PDCD7, Programmed cell death protein 7, Homo sapiens [Q8N8D1]

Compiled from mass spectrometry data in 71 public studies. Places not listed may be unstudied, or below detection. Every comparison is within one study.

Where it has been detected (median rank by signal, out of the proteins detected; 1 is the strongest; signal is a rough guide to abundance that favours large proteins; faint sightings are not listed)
- low-grade serous ovarian carcinoma cell lines [rank 2500 of 5500 (1 study)]
- MM.1S cells [rank 3300 of 6900 (2 studies, 1900 to 4800)]
- D283 Med cells [rank 4100 of 9600 (1 study)]
- K562 cells [rank 3700 of 7500 (7 studies, 3100 to 5500)]
- HMy2.C1R cells [rank 3900 of 7700 (1 study)]
- embryoid bodies [rank 3900 of 7200 (1 study)]
- RKO cells [rank 3900 of 7000 (1 study)]
- HL-60 cells [rank 3500 of 5600 (2 studies, 3200 to 3900)]
- PEO1 cells [rank 3800 of 6300 (1 study)]
- HAP1 cells [rank 4600 of 9000 (2 studies, 4200 to 5000)]
- PANC-1 cells [rank 4600 of 8400 (1 study)]
- lentoid bodies [rank 4700 of 8700 (1 study)]
- HEK293 cells [rank 4800 of 8500 (4 studies, 3900 to 5800)]
- NCI-H2030 cells [rank 4700 of 7900 (1 study)]
- LPS141 cells [rank 4900 of 8200 (1 study)]
- induced pluripotent stem cells [rank 4800 of 7800 (3 studies, 4400 to 6200)]
- CD4+ T cells [rank 4700 of 7700 (2 studies, 4200 to 5300)]
- Jurkat cells [rank 4800 of 7600 (6 studies, 4000 to 6000)]
- BLM cells [rank 4800 of 7700 (1 study)]
- cancer cell lines [rank 4700 of 7300 (1 study)]
- Huh7 cells [rank 5300 of 8600 (2 studies, 4500 to 6100)]
- HT-1080 cells [rank 5400 of 8900 (1 study)]
- SK-MEL-147 cells [rank 5100 of 8000 (1 study)]
- MD55A3 cells [rank 5000 of 7700 (1 study)]
- foreskin fibroblasts [rank 4900 of 7200 (1 study)]
- OV231 cells [rank 4900 of 7200 (1 study)]
- SK-MEL-2 cells [rank 5200 of 8000 (1 study)]
- MV4-11 cells [rank 5000 of 7400 (1 study)]
- KBM-7 cells [rank 5100 of 7500 (1 study)]
- A431 cells [rank 5300 of 7900 (1 study)]
- NALM-6 cells [rank 5400 of 8100 (1 study)]
- iPSC-derived cardiomyocytes [rank 6200 of 11000 (1 study)]
- MCF7 cells [rank 5500 of 8300 (2 studies, 5300 to 5600)]
- NCI-H1975 cells [rank 5400 of 7900 (1 study)]
- OCI-Ly1 cells [rank 5400 of 7900 (1 study)]
- MIA PaCa-2 cells [rank 5600 of 8600 (1 study)]
- Merkel cell carcinoma xenograft tumor (Homo sapiens with Mus musculus) [rank 6300 of 11000 (1 study)]
- RC-K8 cells [rank 5400 of 7800 (1 study)]
- MDA-MB-231 cells [rank 5900 of 9400 (1 study)]
- HEK293T cells [rank 5500 of 8000 (4 studies, 3100 to 5800)]
- MAST109 cells [rank 5800 of 8700 (1 study)]
- HepG2 cells [rank 5600 of 8200 (1 study)]
- SH-SY5Y cells [rank 5800 of 8700 (3 studies, 4900 to 6700)]
- KYSE-270 cells [rank 5700 of 8300 (1 study)]
- KCNR cells [rank 5800 of 8700 (1 study)]
- NCI-H660 cells [rank 6200 of 9500 (1 study)]
- PSN1 cells [rank 6000 of 8900 (1 study)]
- SW480 cells [rank 5900 of 8500 (1 study)]
- T-REx-293 cells [rank 6100 of 8900 (1 study)]
- prostate cancer cells [rank 6800 of 9600 (1 study)]

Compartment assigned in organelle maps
- nucleus [NCI-H1568 cells, NCI-H1975 cells, NCI-H2009 cells, NCI-H727 cells, Flp-In 293 cells, U2OS cells]

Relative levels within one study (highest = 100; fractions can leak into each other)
- K562 cells 100, Jurkat cells 88, NCI-H2030 cells 63, LPS141 cells 63, down to MCF7 cells 44
- fractions of HEK293T cells: microsomes 100, whole 51, SEC61b-positive ER membrane vesicles 31

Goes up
- laser-microdissected epithelial cells from human fallopian tube lesions and high-grade serous carcinoma; invasive carcinoma vs FOXJ1-negative epithelium: 1.5× (n=6)
- human HEK293T cells; chronic heat stress 39 °C for 1 day vs 37 °C, wild type: 1.6× (n=3)
- human HMC3 microglial cells; narciclasine (24 h) vs DMSO: 1.5× (n=3)
- human induced pluripotent stem cells 201B7 vs human dermal fibroblasts HDF1388 in culture; iPSC 201B7 vs parental dermal fibroblasts: 2.6× (n=3)
- human KOLF2.1J iPSCs differentiated into neurons in culture; day 3 of neuronal differentiation vs undifferentiated iPSCs: 1.8× (n=5)
- human Ff-I01 iPSCs differentiated into hepatocyte-like cells in 2D culture; day 7 of differentiation vs day 0 iPSCs: 1.9× (n=3)
- human Ff-I01 iPSCs differentiated into hepatocyte-like cells in 2D culture; day 9 of differentiation vs day 0 iPSCs: 1.9× (n=3)
- human Ff-I01 iPSCs differentiated into hepatocyte-like cells in 2D culture; day 11 of differentiation vs day 0 iPSCs: 1.6× (n=3)
- human NCI-H1944 lung adenocarcinoma cells; IFN-γ (48 h) vs no IFN-γ, both with negative control siRNA: 1.3× (n=3)
- human U251 glioblastoma cells under continuous temozolomide treatment; temozolomide for 6 days vs untreated: 1.5× (n=5)

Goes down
- human HL-60 acute myeloid leukemia cells; venetoclax-azacitidine resistant subline vs parental: 1.5× (n=4)
- human hiPSC-derived Ngn2-induced neurons vs human hiPSCs; Ngn2-induced neurons (18 days) vs hiPSCs: 5.5× (n=2)

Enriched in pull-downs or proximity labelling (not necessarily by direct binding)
- streptavidin pull-downs of biotinylated proteins from human HEK293 Flp-In T-REx cells expressing FLAG-TurboID constructs; full-length RNPS1-TurboID vs NLS-TurboID control: quantified only in RNPS1 full-length (n=4)
- streptavidin pull-downs of biotinylated proteins from human HEK293 Flp-In T-REx cells expressing FLAG-TurboID constructs; RNPS1 C-terminal deletion-TurboID vs NLS-TurboID control: quantified only in RNPS1 DelC (n=4)

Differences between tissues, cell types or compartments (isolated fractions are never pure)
- Homo sapiens CD4+ T cells; nucleus vs cytosol, resting cells: 4.4× higher (n=3)
- Homo sapiens foreskin fibroblasts; nuclear vs cytoplasmic fraction, mock-infected: quantified only in Nucleus mock (n=3)
- Homo sapiens HEK293F cells; nuclear fraction vs cytoplasmic fraction: quantified only in nucleus input (n=4)
- human HEK293T cells expressing cleavable epitope-tagged SEC61b; microsomes vs cell lysate: 1.9× higher (n=3)
- Homo sapiens; HT-29 cells vs iPSCs: 1.4× higher (n=3)
- human neural stem cells; nucleus vs whole cell input: 2.1× higher (n=4)
- human neural stem cells; nucleus vs cytosol: 2.2× higher (n=4)